Title: Rattus norvegicus Nptx1, Neuronal pentraxin-1

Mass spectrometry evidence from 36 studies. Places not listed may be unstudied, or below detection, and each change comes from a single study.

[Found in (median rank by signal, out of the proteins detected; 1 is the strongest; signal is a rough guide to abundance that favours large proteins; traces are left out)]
- hippocampus  rank 840 of 4200 (10 studies, middle half 530 to 1100)
- medial prefrontal cortex  rank 920 of 4500 (1 study)
- cerebrospinal fluid  rank 380 of 730 (2 studies, 110 to 650)
- neocortex  rank 850 of 3300 (1 study)
- frontal cortex  rank 1100 of 5800 (2 studies, 900 to 1400)
- nucleus accumbens  rank 1500 of 5900 (2 studies, 1200 to 1700)
- cerebellum molecular layer  rank 1400 of 5100 (1 study)
- visual cortex  rank 890 of 1900 (1 study)
- medial amygdala  rank 1400 of 4500 (1 study)
- brain  rank 1200 of 3100 (6 studies, 980 to 1900)
- lateral septum  rank 1300 of 3800 (1 study)
- cerebellar white matter  rank 1700 of 4900 (1 study)
- spinal cord  rank 2000 of 5500 (4 studies, 1100 to 4400)
- cerebral cortex  rank 2000 of 3900 (1 study)
- INS-1E cells  rank 4400 of 10000 (1 study)
- neurointermediate lobe of pituitary  rank 4900 of 7000 (1 study)

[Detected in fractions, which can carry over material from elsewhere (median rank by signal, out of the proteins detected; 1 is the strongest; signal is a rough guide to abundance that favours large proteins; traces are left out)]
- brain, synaptic vesicles  rank 380 of 2300 (2 studies, 340 to 420)
- hippocampus, synaptosomes  rank 390 of 2100 (1 study)
- frontal cortex, synaptosomes  rank 1100 of 6700 (1 study)

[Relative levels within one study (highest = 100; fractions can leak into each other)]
- fractions of INS-1E cells: membranes 100, whole 69, nucleus 44, cytoplasm 11

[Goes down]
- thapsigargin 200 nM (16 h) vs untreated, in rat INS-1E insulinoma cells: 2x (n=2)
- thapsigargin 200 nM (24 h) vs untreated, in rat INS-1E insulinoma cells: 2.3x (n=2)

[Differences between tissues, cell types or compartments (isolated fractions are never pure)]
- synaptic vesicle fraction vs synaptosome fraction, in Rattus norvegicus brain: 1.6x higher (n=3)
- cytoplasm vs total lysate, in Rattus norvegicus INS-1E cells: 9.1x lower (n=3)
- nucleus vs total lysate, in Rattus norvegicus INS-1E cells: 1.7x lower (n=3)
- liver vs brain, in Rattus norvegicus: quantified only in brain (n=8, technical repeats)